PGRMC1 – Membrane-associated progesterone receptor component 1 in Gallus gallus [Q5ZKN2]

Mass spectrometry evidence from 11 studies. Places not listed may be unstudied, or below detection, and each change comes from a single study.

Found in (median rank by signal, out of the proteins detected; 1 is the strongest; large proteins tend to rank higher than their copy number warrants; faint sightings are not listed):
DF-1 cells (Gallus gallus with Infectious bursal disease virus): rank 410 of 2900 (1 study)
liver: rank 450 of 3300 (2 studies, 410 to 490)
DF-1 cells: rank 530 of 2800 (1 study)
brain: rank 1000 of 6300 (1 study)
DT40 cells: rank 1700 of 5100 (2 studies, 1400 to 1900)
upper beak epithelium: rank 990 of 1500 (1 study)
embryonic fibroblasts: rank 1300 of 2300 (1 study)
midbrain: rank 2100 of 5800 (1 study)
bursa of Fabricius (Gallus gallus with Reticuloendotheliosis virus): rank 3700 of 5600 (1 study)

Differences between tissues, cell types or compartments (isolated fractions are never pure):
migrasomes (collagen) vs cell body, in Gallus gallus embryo cells: 2.5× higher (n=3)